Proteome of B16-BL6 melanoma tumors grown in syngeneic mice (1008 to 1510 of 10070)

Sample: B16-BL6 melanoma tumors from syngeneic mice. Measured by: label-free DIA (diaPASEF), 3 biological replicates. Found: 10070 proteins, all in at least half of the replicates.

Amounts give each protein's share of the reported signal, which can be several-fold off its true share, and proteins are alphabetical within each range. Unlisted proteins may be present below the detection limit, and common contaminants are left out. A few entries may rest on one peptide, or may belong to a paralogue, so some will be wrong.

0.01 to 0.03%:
Aladin (Aaas); ATP-binding cassette sub-family E member 1 (Abce1); ATP-binding cassette sub-family F member 1 (Abcf1); 3-ketoacyl-CoA thiolase, mitochondrial (Acaa2); Acetyl-CoA carboxylase 1 (Acaca); Medium-chain specific acyl-CoA dehydrogenase, mitochondrial (Acadm); Short/branched chain specific acyl-CoA dehydrogenase, mitochondrial (Acadsb); Very long-chain specific acyl-CoA dehydrogenase, mitochondrial (Acadvl); Acetyl-CoA acetyltransferase, cytosolic (Acat2); Golgi resident protein GCP60 (Acbd3).
Apoptotic chromatin condensation inducer in the nucleus (Acin1); Peroxisomal acyl-coenzyme A oxidase 1 (Acox1); Low molecular weight phosphotyrosine protein phosphatase (Acp1); Medium-chain acyl-CoA ligase ACSF2, mitochondrial (Acsf2); Beta-actin-like protein 2 (Actbl2); Actin, cytoplasmic 2 (Actg1); Actin-like protein 6A (Actl6a); Alpha-centractin (Actr1a); Alcohol dehydrogenase class-3 (Adh5); ADP-dependent glucokinase (Adpgk).
Proteasomal ubiquitin receptor ADRM1 (Adrm1); Adenylosuccinate lyase (Adsl); Adipocyte enhancer-binding protein 1 (Aebp1); Mitochondrial inner membrane m-AAA protease component AFG3L2 (Afg3l2); Alkyldihydroxyacetonephosphate synthase, peroxisomal (Agps); Alpha-2-HS-glycoprotein (Ahsg); Retinal dehydrogenase 2 (Aldh1a2); Aldehyde dehydrogenase, dimeric NADP-preferring (Aldh3a1); THO complex subunit 4 (Alyref); Ankyrin repeat and SAM domain-containing protein 1A (Anks1a).
AP-1 complex subunit gamma-1 (Ap1g1); AP-2 complex subunit beta (Ap2b1); AP-2 complex subunit mu (Ap2m1); AP-2 complex subunit sigma (Ap2s1); AP-3 complex subunit beta-1 (Ap3b1); AP-3 complex subunit delta-1 (Ap3d1); Adenomatous polyposis coli protein 2 (Apc2); DNA repair nuclease/redox regulator APEX1 (Apex1); MICOS complex subunit Mic27 (Apool); Adenine phosphoribosyltransferase (Aprt).
ADP-ribosylation factor 5 (Arf5); Brefeldin A-inhibited guanine nucleotide-exchange protein 2 (Arfgef2); Rho GTPase-activating protein 1 (Arhgap1); ADP-ribosylation factor-like protein 3 (Arl3); PRA1 family protein 3 (Arl6ip5); Actin-related protein 2/3 complex subunit 5-like protein (Arpc5l); Arylsulfatase B (Arsb); Endoplasmic reticulum transmembrane helix translocase (Atp13a1); V-type proton ATPase subunit S1 (Atp6ap1); V-type proton ATPase subunit B, kidney isoform (Atp6v1b1).
V-type proton ATPase subunit D (Atp6v1d); Copper-transporting ATPase 1 (Atp7a); Ataxin-10 (Atxn10); Ataxin-2-like protein (Atxn2l); Lipid droplet-regulating VLDL assembly factor AUP1 (Aup1); BAG family molecular chaperone regulator 2 (Bag2); Large proline-rich protein BAG6 (Bag6); Apoptosis regulator BAX (Bax); Bcl-2-associated transcription factor 1 (Bclaf1); Flavin reductase (NADPH) (Blvrb).
Vesicle transport protein SEC20 (Bnip1); Ribosome biogenesis protein BOP1 (Bop1); Golgi-resident adenosine 3',5'-bisphosphate 3'-phosphatase (Bpnt2); Transcription factor IIIB 50 kDa subunit (Brf2); Bone marrow stromal antigen 2 (Bst2); eIF5-mimic protein 2 (Bzw1); Complement C4-B (C4b); Carbonic anhydrase 14 (Ca14); Multifunctional protein CAD (Cad); Calcium/calmodulin-dependent protein kinase type II subunit beta (Camk2b).
Cullin-associated NEDD8-dissociated protein 2 (Cand2); Calpain-2 catalytic subunit (Capn2); Cell division cycle and apoptosis regulator protein 1 (Ccar1); Coiled-coil domain-containing protein 159 (Ccdc159); PAT complex subunit CCDC47 (Ccdc47); CD81 antigen (Cd81); Serine/threonine-protein kinase MRCK gamma (Cdc42bpg); Cell division cycle 5-like protein (Cdc5l); Cyclin-dependent kinase 1 (Cdk1); Cyclin-dependent kinase 4 (Cdk4).
Choline/ethanolaminephosphotransferase 1 (Cept1); Ceramide synthase 4 (Cers4); MICOS complex subunit Mic25 (Chchd6); Charged multivesicular body protein 1B2 (Chmp1b2); Calcineurin B homologous protein 1 (Chp1); Neuronal acetylcholine receptor subunit alpha-4 (Chrna4); CDGSH iron-sulfur domain-containing protein 2 (Cisd2); Cytoskeleton-associated protein 4 (Ckap4); Claudin-10 (Cldn10); Clathrin interactor 1 (Clint1).
Mitochondrial disaggregase (Clpb); Calponin-2 (Cnn2); Calponin-3 (Cnn3); Cytochrome c oxidase assembly factor 3 homolog, mitochondrial (Coa3); Conserved oligomeric Golgi complex subunit 6 (Cog6); Collagen alpha-1(I) chain (Col1a1); Collagen alpha-2(IV) chain (Col4a2); Collagen alpha-1(VI) chain (Col6a1); Collagen alpha-2(VI) chain (Col6a2); Catechol O-methyltransferase (Comt).
Coatomer subunit gamma-1 (Copg1); COP9 signalosome complex subunit 4 (Cops4); Coronin-1C (Coro1c); Cytochrome c oxidase assembly protein COX20, mitochondrial (Cox20); Ceruloplasmin (Cp); Copine-3 (Cpne3); Copine-8 (Cpne8); Carnitine O-palmitoyltransferase 1, liver isoform (Cpt1a); Ceramide-1-phosphate transfer protein (Cptp); CREB/ATF bZIP transcription factor (Crebzf).
Dihydropyrimidinase-related protein 1 (Crmp1); Exportin-2 (Cse1l); Casein kinase II subunit alpha (Csnk2a1); Casein kinase II subunit beta (Csnk2b); Catenin beta-1 (Ctnnb1); Catenin delta-1 (Ctnnd1); Src substrate cortactin (Cttn); Cytoplasmic FMR1-interacting protein 1 (Cyfip1); Cytochrome P450 20A1 (Cyp20a1); Disabled homolog 2-interacting protein (Dab2ip).
Small ribosomal subunit protein mS29 (Dap3); DAZ-associated protein 1 (Dazap1); Drebrin-like protein (Dbnl); Dephospho-CoA kinase domain-containing protein (Dcakd); Dynactin subunit 2 (Dctn2); ATP-dependent RNA helicase DDX1 (Ddx1); ATP-dependent RNA helicase DDX18 (Ddx18); ATP-dependent RNA helicase DDX24 (Ddx24); ATP-dependent RNA helicase DDX39A (Ddx39a); Probable ATP-dependent RNA helicase DDX6 (Ddx6).
Disco-interacting protein 2 homolog B (Dip2b); DnaJ homolog subfamily A member 3, mitochondrial (Dnaja3); DnaJ homolog subfamily C member 10 (Dnajc10); DnaJ homolog subfamily C member 7 (Dnajc7); Dynamin-1-like protein (Dnm1l); Dynamin-2 (Dnm2); 5-hydroxymethyl-dUMP N-hydrolase (Dnph1); Dolichol-phosphate mannosyltransferase subunit 1 (Dpm1); Dipeptidyl peptidase 2 (Dpp7); Protein dpy-30 homolog (Dpy30).
Dihydropyrimidinase-related protein 4 (Dpysl4); Destrin (Dstn); Thymidylate kinase (Dtymk); Deoxyuridine 5'-triphosphate nucleotidohydrolase (Dut); Cytoplasmic dynein 1 intermediate chain 2 (Dync1i2); Cytoplasmic dynein 1 light intermediate chain 1 (Dync1li1); Enoyl-CoA delta isomerase 1, mitochondrial (Eci1); Selenocysteine-specific elongation factor (Eefsec); EH domain-containing protein 2 (Ehd2); Eukaryotic translation initiation factor 2 subunit 3, X-linked (Eif2s3x).
Eukaryotic translation initiation factor 3 subunit D (Eif3d); Eukaryotic translation initiation factor 3 subunit G (Eif3g); Eukaryotic translation initiation factor 3 subunit I (Eif3i); Eukaryotic translation initiation factor 3 subunit K (Eif3k); Eukaryotic translation initiation factor 3 subunit L (Eif3l); Eukaryotic translation initiation factor 3 subunit M (Eif3m); Eukaryotic translation initiation factor 5B (Eif5b); Eukaryotic translation initiation factor 6 (Eif6); Embigin (Emb); ER membrane protein complex subunit 2 (Emc2).
ER membrane protein complex subunit 4 (Emc4); ER membrane protein complex subunit 6 (Emc6); Endoplasmic reticulum membrane protein complex subunit 7 (Emc7); EGF domain-specific O-linked N-acetylglucosamine transferase (Eogt); Protein 4.1 (Epb41); Endoplasmic reticulum-Golgi intermediate compartment protein 1 (Ergic1); Coagulation factor XIII A chain (F13a1); FAS-associated factor 2 (Faf2); Constitutive coactivator of PPAR-gamma-like protein 1 (FAM120A); Protein FAM50A (Fam50a).
Protein FAM98B (Fam98b); Fatty acyl-CoA reductase 1 (Far1); Phenylalanine--tRNA ligase beta subunit (Farsb); Fibulin-1 (Fbln1); Fibrillin-1 (Fbn1); F-box only protein 2 (Fbxo2); NADPH:adrenodoxin oxidoreductase, mitochondrial (Fdxr); Mitochondrial fission 1 protein (Fis1); Protein flightless-1 homolog (Flii); RNA-binding protein FXR2 (Fxr2).
Ras GTPase-activating protein-binding protein 2 (G3bp2); Polypeptide N-acetylgalactosaminyltransferase 1 (Galnt1); H/ACA ribonucleoprotein complex subunit 1 (Gar1); Trifunctional purine biosynthetic protein adenosine-3 (Gart); Lysosomal acid glucosylceramidase (Gba1); Glutamine--fructose-6-phosphate aminotransferase [isomerizing] 2 (Gfpt2); Glyoxalase domain-containing protein 4 (Glod4); Guanine nucleotide-binding protein G(q) subunit alpha (Gnaq); Guanine nucleotide-binding protein-like 1 (Gnl1); N-acetylglucosamine-6-sulfatase (Gns).
Golgi reassembly-stacking protein 2 (Gorasp2); Transmembrane glycoprotein NMB (Gpnmb); COP9 signalosome complex subunit 1 (Gps1); Glutathione peroxidase 3 (Gpx3); Glyoxylate reductase/hydroxypyruvate reductase (Grhpr); Glutathione S-transferase Mu 2 (Gstm2); Glutathione S-transferase omega-1 (Gsto1); H-2 class I histocompatibility antigen, D-D alpha chain (H2-D1); Histidine--tRNA ligase, cytoplasmic (Hars1); Hemoglobin subunit epsilon-Y2 (Hbb-y).
Holocytochrome c-type synthase (Hccs); Host cell factor 1 (Hcfc1); Beta-hexosaminidase subunit alpha (Hexa); Beta-hexosaminidase subunit beta (Hexb); Heparan-alpha-glucosaminide N-acetyltransferase (Hgsnat); Heme oxygenase 2 (Hmox2); Neuron-specific calcium-binding protein hippocalcin (Hpca); Heat shock 70 kDa protein 13 (Hspa13); Ig gamma-1 chain C region secreted form (Ighg1); Immunoglobulin heavy constant gamma 2B (Ighg2b).
Interleukin enhancer-binding factor 3 (Ilf3); Inosine-5'-monophosphate dehydrogenase 2 (Impdh2); Importin-4 (Ipo4); Immunity-related GTPase family M protein 1 (Irgm1); IST1 homolog (Ist1); Integrin alpha-5 (Itga5); Inter-alpha-trypsin inhibitor heavy chain H3 (Itih3); Protein jagunal homolog 1 (Jagn1); Histone-lysine N-methyltransferase 2D (Kmt2d); Kinectin (Ktn1).
Laminin subunit alpha-4 (Lama4); Lysosome-associated membrane glycoprotein 2 (Lamp2); La-related protein 1 (Larp1); Leucine--tRNA ligase, cytoplasmic (Lars1); LIM and SH3 domain protein 1 (Lasp1); Lysocardiolipin acyltransferase 1 (Lclat1); LIM domain and actin-binding protein 1 (Lima1); Lipase maturation factor 2 (Lmf2); Prolow-density lipoprotein receptor-related protein 1 (Lrp1); Alpha-2-macroglobulin receptor-associated protein (Lrpap1).
Protein LSM12 (Lsm12); U6 snRNA-associated Sm-like protein LSm8 (Lsm8); Lanosterol synthase (Lss); Luc7-like protein 3 (Luc7l3); Mitotic spindle assembly checkpoint protein MAD2A (Mad2l1); Protein mago nashi homolog (Magoh/Magohb); Mitogen-activated protein kinase 3 (Mapk3); Methionine--tRNA ligase, cytoplasmic (Mars1); S-adenosylmethionine synthase isoform type-2 (Mat2a); Methionine adenosyltransferase 2 subunit beta (Mat2b).
Muscleblind-like protein 1 (Mbnl1); NAD-dependent malic enzyme, mitochondrial (Me2); NADP-dependent malic enzyme, mitochondrial (Me3); Molybdate-anion transporter (Mfsd5); Microsomal glutathione S-transferase 1 (Mgst1); Transport and Golgi organization protein 1 homolog (Mia3); Proliferation marker protein Ki-67 (Mki67); Methylmalonyl-CoA mutase, mitochondrial (Mmut); MOB kinase activator 1A (Mob1a); MOB-like protein phocein (Mob4).
Mitochondrial pyruvate carrier 1 (Mpc1); Macrophage mannose receptor 1 (Mrc1); Large ribosomal subunit protein bL21m (Mrpl21); Large ribosomal subunit protein bL35m (Mrpl35); Large ribosomal subunit protein mL38 (Mrpl38); Small ribosomal subunit protein mS34 (Mrps34); Small ribosomal subunit protein uS5m (Mrps5); Small ribosomal subunit protein uS9m (Mrps9); mRNA turnover protein 4 homolog (Mrto4); Methylsterol monooxygenase 1 (Msmo1).
Cytochrome b (Mt-Cyb); Metastasis-associated protein MTA2 (Mta2); Mitochondrial amidoxime reducing component 2 (Mtarc2); Microtubule cross-linking factor 1 (Mtcl1); Cytochrome c oxidase subunit 1 (Mtco1); NADH-ubiquinone oxidoreductase chain 1 (Mtnd1); Myeloid-derived growth factor (Mydgf); MYG1 exonuclease (Myg1); Unconventional myosin-Vb (Myo5b); Unconventional myosin-VI (Myo6).
N-alpha-acetyltransferase 15, NatA auxiliary subunit (Naa15); Nicotinamide phosphoribosyltransferase (Nampt); N-acetylneuraminate-9-phosphate synthase (Nans); Gamma-soluble NSF attachment protein (Napg); Nuclear autoantigenic sperm protein (Nasp); Nck-associated protein 1 (Nckap1); NADH dehydrogenase [ubiquinone] 1 alpha subcomplex subunit 7 (Ndufa7); NADH dehydrogenase [ubiquinone] 1 beta subcomplex subunit 3 (Ndufb3); NADH dehydrogenase [ubiquinone] 1 beta subcomplex subunit 4 (Ndufb4); NADH dehydrogenase [ubiquinone] 1 beta subcomplex subunit 6 (Ndufb6).
NADH dehydrogenase [ubiquinone] 1 beta subcomplex subunit 8, mitochondrial (Ndufb8); E3 ubiquitin-protein ligase NEDD4-like (Nedd4l); Nidogen-2 (Nid2); MKI67 FHA domain-interacting nucleolar phosphoprotein (Nifk); Protein NipSnap homolog 1 (Nipsnap1); NK-tumor recognition protein (Nktr); Nucleolar complex protein 3 homolog (Noc3l); NPC intracellular cholesterol transporter 1 (Npc1); Neuroplastin (Nptn); NSFL1 cofactor p47 (Nsfl1c).
NudC domain-containing protein 2 (Nudcd2); Tudor-interacting repair regulator protein (Nudt16l1); Cleavage and polyadenylation specificity factor subunit 5 (Nudt21); ADP-sugar pyrophosphatase (Nudt5); Nuclear pore membrane glycoprotein 210 (Nup210); Obg-like ATPase 1 (Ola1); Dynamin-like GTPase OPA1, mitochondrial (Opa1); Protein OS-9 (Os9); Ubiquitin thioesterase OTUB1 (Otub1); Mitochondrial inner membrane protein OXA1L (Oxa1l).
Protein-arginine deiminase type-2 (Padi2); Mitochondrial import inner membrane translocase subunit TIM16 (Pam16); Poly [ADP-ribose] polymerase 1 (Parp1); Propionyl-CoA carboxylase beta chain, mitochondrial (Pccb); Phosphoenolpyruvate carboxykinase [GTP], mitochondrial (Pck2); Procollagen C-endopeptidase enhancer 1 (Pcolce); Prenylcysteine oxidase 1 (Pcyox1); Programmed cell death protein 5 (Pdcd5); Programmed cell death protein 6 (Pdcd6); High affinity cGMP-specific 3',5'-cyclic phosphodiesterase 9A (Pde9a).
Pyruvate dehydrogenase protein X component, mitochondrial (Pdhx); Sister chromatid cohesion protein PDS5 homolog A (Pds5a); Pescadillo homolog (Pes1); Prefoldin subunit 2 (Pfdn2); Prefoldin subunit 6 (Pfdn6); ATP-dependent 6-phosphofructokinase, muscle type (Pfkm); 6-phosphogluconolactonase (Pgls); Glycerol-3-phosphate phosphatase (Pgp); PHD finger-like domain-containing protein 5A (Phf5a); Phosphatidylinositol-binding clathrin assembly protein (Picalm).
GPI-anchor transamidase (Pigk); Type 2 phosphatidylinositol 4,5-bisphosphate 4-phosphatase (Pip4p2); Putative phospholipase B-like 2 (Plbd2); Plasminogen receptor (KT) (Plgrkt); Perilipin-3 (Plin3); Proteolipid protein 2 (Plp2); Plexin-A1 (Plxna1); Mitochondrial-processing peptidase subunit beta (Pmpcb); Pinin (Pnn); Polyribonucleotide nucleotidyltransferase 1, mitochondrial (Pnpt1).
Serum paraoxonase/arylesterase 2 (Pon2); Periostin (Postn); Inorganic pyrophosphatase (Ppa1); Peptidyl-prolyl cis-trans isomerase C (Ppic); Peptidyl-prolyl cis-trans isomerase F, mitochondrial (Ppif); Serine/threonine-protein phosphatase PP1-alpha catalytic subunit (Ppp1ca); Serine/threonine-protein phosphatase 2B catalytic subunit beta isoform (Ppp3cb); Serine/threonine-protein phosphatase 5 (Ppp5c); Polyglutamine-binding protein 1 (Pqbp1); Protein regulator of cytokinesis 1 (Prc1).
Peroxiredoxin-4 (Prdx4); cAMP-dependent protein kinase type I-alpha regulatory subunit (Prkar1a); Proline dehydrogenase 1, mitochondrial (Prodh); Pre-mRNA-processing factor 40 homolog A (Prpf40a); Proteasome subunit beta type-3 (Psmb3); Proteasome subunit beta type-5 (Psmb5); 26S proteasome regulatory subunit 8 (Psmc5); 26S proteasome non-ATPase regulatory subunit 14 (Psmd14); 26S proteasome non-ATPase regulatory subunit 2 (Psmd2); Proteasome activator complex subunit 3 (Psme3).
Serine/threonine-protein phosphatase 2A activator (Ptpa); Peptidyl-tRNA hydrolase 2, mitochondrial (Ptrh2); Transcriptional regulator protein Pur-beta (Purb); Pyrroline-5-carboxylate reductase 1, mitochondrial (Pycr1); Pyrroline-5-carboxylate reductase 2 (Pycr2); Glycogen phosphorylase, brain form (Pygb); Glycogen phosphorylase, muscle form (Pygm); Uncharacterized protein KIAA0930 homolog (Q3UE31); KH domain-containing RNA-binding protein QKI (Qki); Ras-related protein Rab-10 (Rab10).
Rab11 family-interacting protein 1 (Rab11fip1); Ras-related protein Rab-38 (Rab38); Ras-related protein Rab-43 (Rab43); Ras-related protein Rab-5B (Rab5b); UV excision repair protein RAD23 homolog B (Rad23b); Ras-related protein Ral-B (Ralb); E3 SUMO-protein ligase RanBP2 (Ranbp2); Ras-related protein Rap-1b (Rap1b); Ras-related protein Rap-2a (Rap2a); Ras-related protein Rap-2b (Rap2b).
Ras GTPase-activating protein 3 (Rasa3); RNA-binding protein 14 (Rbm14); RNA-binding protein 39 (Rbm39); Reticulocalbin-1 (Rcn1); Retinol dehydrogenase 11 (Rdh11); Protein RER1 (Rer1); GTP-binding protein Rheb (Rheb); Rho-related GTP-binding protein RhoG (Rhog); Mitochondrial Rho GTPase 1 (Rhot1); Ribonuclease inhibitor (Rnh1).
Replication protein A 70 kDa DNA-binding subunit (Rpa1); Large ribosomal subunit protein eL42 (Rpl36a); Small ribosomal subunit protein uS19 (Rps15); Small ribosomal subunit protein eS24 (Rps24); Small ribosomal subunit protein eS27-like (Rps27l); Ribosomal protein S6 kinase alpha-3 (Rps6ka3); Ras-related GTP-binding protein B (Rragb); Ras-related GTP-binding protein D (Rragd); Ribosomal RNA processing protein 1 homolog A (Rrp1); Ribosome biogenesis regulatory protein homolog (Rrs1).
Ras suppressor protein 1 (Rsu1); RNA-splicing ligase RtcB homolog (Rtcb); Protein S100-A6 (S100a6); Protein S100-B (S100b); Scaffold attachment factor B1 (Safb); Scaffold attachment factor B2 (Safb2); Stearoyl-CoA desaturase 4 (Scd4); Sec1 family domain-containing protein 1 (Scfd1); Secernin-1 (Scrn1); Syntenin-1 (Sdcbp).
Stromal cell-derived factor 2-like protein 1 (Sdf2l1); Signal peptidase complex catalytic subunit SEC11C (Sec11c); Protein transport protein Sec31A (Sec31a); Methanethiol oxidase (Selenbp1); Thioredoxin reductase-like selenoprotein T (Selenot); O-phosphoseryl-tRNA(Sec) selenium transferase (Sepsecs); Septin-11 (Septin11); Alpha-1-antitrypsin 1-3 (Serpina1c); Alpha-1-antitrypsin 1-4 (Serpina1d); Alpha-2-antiplasmin (Serpinf2).
Splicing factor 3A subunit 1 (Sf3a1); Splicing factor 3B subunit 5 (Sf3b5); Splicing factor 3B subunit 6 (Sf3b6); Sideroflexin-3 (Sfxn3); Small glutamine-rich tetratricopeptide repeat-containing protein alpha (Sgta); Adapter Sh3bgrl (Sh3bgrl); SH3 domain-binding glutamic acid-rich-like protein 3 (Sh3bgrl3); Endophilin-A2 (Sh3gl1); Neutral amino acid transporter B(0) (Slc1a5); Mitochondrial dicarboxylate carrier (Slc25a10).
Zinc transporter 7 (Slc30a7); Adenosine 3'-phospho 5'-phosphosulfate transporter 1 (Slc35b2); SWI/SNF-related matrix-associated actin-dependent regulator of chromatin subfamily A member 4 (Smarca4); SWI/SNF-related matrix-associated actin-dependent regulator of chromatin subfamily A member 5 (Smarca5); SWI/SNF complex subunit SMARCC1 (Smarcc1); E3 ubiquitin-protein ligase SMURF1 (Smurf1); U5 small nuclear ribonucleoprotein 40 kDa protein (Snrnp40); Small nuclear ribonucleoprotein F (Snrpf); Sorting nexin-15 (Snx15); Sorting nexin-2 (Snx2).
Sorting nexin-3 (Snx3); Sorting nexin-5 (Snx5); Serine palmitoyltransferase 1 (Sptlc1); Serine palmitoyltransferase 2 (Sptlc2); Squalene monooxygenase (Sqle); Sorcin (Sri); Serrate RNA effector molecule homolog (Srrt); Serine/arginine-rich splicing factor 5 (Srsf5); Serine/arginine-rich splicing factor 9 (Srsf9); Translocon-associated protein subunit beta (Ssr2).
Type 2 lactosamine alpha-2,3-sialyltransferase (St3gal6); Signal transducer and activator of transcription 1 (Stat1); Stromal interaction molecule 1 (Stim1); Protein SGT1 homolog (Sugt1); FACT complex subunit SPT16 (Supt16h); Synaptophysin-like protein 1 (Sypl1); Transgelin-2 (Tagln2); Transmembrane anterior posterior transformation protein 1 (Tapt1); Tubulin-specific chaperone A (Tbca); Tubulin-folding cofactor B (Tbcb).
Transcription elongation factor A protein 1 (Tcea1); Testis-expressed protein 2 (Tex2); Testis-expressed protein 264 homolog (Tex264); Mitochondrial import inner membrane translocase subunit Tim23 (Timm23); Mitochondrial import inner membrane translocase subunit TIM44 (Timm44); Mitochondrial import inner membrane translocase subunit Tim8 B (Timm8b); Transketolase-like protein 1 (Tktl1); Calcium load-activated calcium channel (Tmco1); Transmembrane emp24 domain-containing protein 4 (Tmed4); Transmembrane protein 106B (Tmem106b).
Transmembrane protein 14C (Tmem14c); Protein kish-A (Tmem167a); Dolichyl-diphosphooligosaccharide--protein glycosyltransferase subunit TMEM258 (Tmem258); Transmembrane protein 87A (Tmem87a); Tropomodulin-3 (Tmod3); Thioredoxin-related transmembrane protein 2 (Tmx2); Transportin-3 (Tnpo3); Tripeptidyl-peptidase 2 (Tpp2); Nucleoprotein TPR (Tpr); Translationally-controlled tumor protein (Tpt1).
Transformer-2 protein homolog alpha (Tra2a); Multifunctional methyltransferase subunit TRM112-like protein (Trmt112); CCA tRNA nucleotidyltransferase 1, mitochondrial (Trnt1); Tubulin--tyrosine ligase-like protein 12 (Ttll12); Tubulin alpha chain-like 3 (Tubal3); Twinfilin-1 (Twf1); Thioredoxin domain-containing protein 12 (Txndc12); Thioredoxin-like protein 1 (Txnl1); Splicing factor U2AF 35 kDa subunit (U2af1); U2 snRNP-associated SURP motif-containing protein (U2surp).
SUMO-activating enzyme subunit 2 (Uba2); SUMO-conjugating enzyme UBC9 (Ube2i); E3 ubiquitin-protein ligase UBR4 (Ubr4); Regulator of nonsense transcripts 1 (Upf1); Cytochrome b-c1 complex subunit 8 (Uqcrq); Harmonin (Ush1c); General vesicular transport factor p115 (Uso1); Ubiquitin carboxyl-terminal hydrolase 9X (Usp9x); Guanine nucleotide exchange factor VAV3 (Vav3); Vinculin (Vcl).
Vacuolar protein sorting-associated protein 4B (Vps4b); Vesicle transport through interaction with t-SNAREs homolog 1B (Vti1b); Tryptophan--tRNA ligase, mitochondrial (Wars2); WASH complex subunit 5 (Washc5); WD repeat and FYVE domain-containing protein 1 (Wdfy1); WD repeat-containing protein 43 (Wdr43); X-ray repair cross-complementing protein 5 (Xrcc5); X-ray repair cross-complementing protein 6 (Xrcc6); Tyrosine--tRNA ligase, cytoplasmic (Yars1); ATP-dependent zinc metalloprotease YME1L1 (Yme1l1).
Zinc finger CCCH domain-containing protein 11A (Zc3h11a); CAAX prenyl protease 1 homolog (Zmpste24); BUB3-interacting and GLEBS motif-containing protein ZNF207 (Znf207).